# Igsf10, Immunoglobulin superfamily member 10 in Mus musculus

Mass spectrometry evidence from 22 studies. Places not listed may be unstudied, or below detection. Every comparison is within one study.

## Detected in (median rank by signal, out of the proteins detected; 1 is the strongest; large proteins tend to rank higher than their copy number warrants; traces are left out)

- tendon: rank 390 of 2300 (1 study)
- kidney cortex: rank 730 of 1700 (1 study)
- sciatic nerve: rank 1700 of 6800 (2 studies)
- cortical GFP-negative cells: rank 1300 of 3200 (1 study)
- lung: rank 4100 of 9400 (2 studies, 3500 to 4800)
- embryonic fibroblasts: rank 4000 of 8000 (6 studies, 1600 to 4800)
- tenocytes: rank 4000 of 6200 (1 study)
- fibroblasts: rank 4800 of 7900 (1 study)

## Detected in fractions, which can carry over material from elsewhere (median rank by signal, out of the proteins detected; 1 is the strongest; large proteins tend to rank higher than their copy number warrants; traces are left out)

- dermal fibroblasts, extracellular matrix: rank 16 of 250 (1 study)
- MC3T3-E1 osteoblasts, extracellular vesicles: rank 140 of 650 (1 study)
- MC3T3-E1 cells, matrix vesicles: rank 400 of 1600 (1 study)

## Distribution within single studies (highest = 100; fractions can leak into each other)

- sciatic nerve 100

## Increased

- T-cadherin siRNA vs control siRNA — C2C12 mouse myotubes — 2.3x (n=4)
- wild-type Citrobacter rodentium infection vs uninfected — intestinal epithelial cells isolated from the colon of mice — 2.1x (n=2)
- infection with Citrobacter rodentium lacking Map and EspF vs uninfected — intestinal epithelial cells isolated from the colon of mice — 2.1x (n=2)

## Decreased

- 200 nM halofuginone (5 h) vs untreated, in eIF2α S/S cells — mouse embryonic fibroblasts with wild-type eIF2α (S/S) — 1.5x (n=2)
- day 21 vs day 7 of osteogenic differentiation — matrix vesicles isolated from extracellular matrix of MC3T3-E1 mouse osteoblast cultures — 1.5x (n=3)

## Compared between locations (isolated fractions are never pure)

- brain capillary fraction vs whole brain lysate — Mus musculus — 11x lower (n=4)
- GFP-positive interneurons vs GFP-negative cells, both from sham mice — Mus musculus — 1.8x lower (n=6)

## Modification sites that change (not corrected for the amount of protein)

- T1164 O-GalNAc glycosylation (Q3V1M1): Galnt3 knockout vs wild type — submandibular gland of six-month-old male mice — 1.6x higher (n=2)
- T1511 O-GalNAc glycosylation (Q3V1M1): Galnt3 knockout vs wild type — submandibular gland of six-month-old male mice — 1.5x higher (n=2)